# UGT1A6, UDP-glucuronosyltransferase, Sus scrofa [F1SM17]

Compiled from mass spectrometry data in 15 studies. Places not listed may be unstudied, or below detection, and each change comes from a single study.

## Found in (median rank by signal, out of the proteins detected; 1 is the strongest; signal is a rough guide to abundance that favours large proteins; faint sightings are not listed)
• liver: #86 of 3700 (2 studies, 57 to 120)
• pancreatic ductal organoids: #180 of 8300 (1 study)
• proximal colon: #110 of 3500 (1 study)
• duodenum: #160 of 3500 (1 study)
• distal colon: #180 of 3200 (1 study)
• cecum: #200 of 3500 (1 study)
• stomach pylorus: #180 of 3000 (1 study)
• jejunum: #230 of 3500 (1 study)
• jejunum: #170 of 1300 (1 study)
• kidney: #290 of 3300 (1 study)
• ileum: #350 of 3300 (1 study)
• jejunum (Sus scrofa domesticus with Porcine epidemic diarrhea virus): #270 of 1300 (1 study)
• vocal fold: #370 of 1600 (1 study)
• anterior pituitary cells: #1800 of 6400 (1 study)
• glomerulus: #850 of 1400 (1 study)
• endometrium: #2200 of 5100 (1 study)
• pancreas: #2600 of 6500 (2 studies, 1500 to 3600)

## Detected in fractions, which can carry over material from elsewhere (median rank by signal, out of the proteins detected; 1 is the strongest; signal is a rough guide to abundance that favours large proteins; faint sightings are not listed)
• liver, microsomes: #72 of 1800 (1 study)
• gastric parietal cells, tubulovesicles: #120 of 2400 (1 study)
• gastric parietal cells, stimulation-associated vesicles: #230 of 2400 (1 study)
• liver, microsomes: #240 of 1600 (1 study)

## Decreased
• jejunum of 7-day-old piglets; PEDV infection vs uninfected control: 1.8-fold (n=7)